**Trypanosoma cruzi NAD-dependent epimerase/dehydratase domain-containing protein (Tc00.1047053504057.40) [Q4DSF3]**

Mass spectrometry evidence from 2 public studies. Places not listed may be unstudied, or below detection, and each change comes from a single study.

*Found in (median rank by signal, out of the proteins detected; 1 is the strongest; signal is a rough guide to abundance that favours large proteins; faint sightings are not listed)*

epimastigotes  rank 560 of 7500 (1 study)
trypomastigotes  rank 550 of 3400 (1 study)
amastigotes  rank 650 of 4700 (1 study)
cultured cells  rank 900 of 1900 (1 study)